Polar metabolites in human SEM B-ALL cells after low-dose methotrexate

SEM is a human B-cell acute lymphoblastic leukemia cell line. Cells were exposed to 5 nM methotrexate for 24 hours and compared with vehicle-treated cells, and polar metabolites were measured by targeted HILIC LC-MS. Methotrexate is an antifolate: it inhibits dihydrofolate reductase, and its polyglutamated forms and the dihydrofolate that builds up also block folate-dependent steps of de novo purine synthesis, including AICAR transformylase.

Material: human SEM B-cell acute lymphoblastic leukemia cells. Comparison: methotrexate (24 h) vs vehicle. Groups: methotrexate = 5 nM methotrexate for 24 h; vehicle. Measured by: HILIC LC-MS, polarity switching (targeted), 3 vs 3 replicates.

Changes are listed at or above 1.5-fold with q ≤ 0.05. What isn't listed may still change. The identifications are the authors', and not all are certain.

Of 78 compounds compared, 1 was higher and none lower in “methotrexate” than in “vehicle”.

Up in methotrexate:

| name | factor | q |
| --- | --- | --- |
| AICAR | 11× | 0.0003 |

AICAR, which rose, is the substrate of the folate-dependent AICAR transformylase step in purine synthesis, so its build-up is the classic metabolic footprint of antifolate action.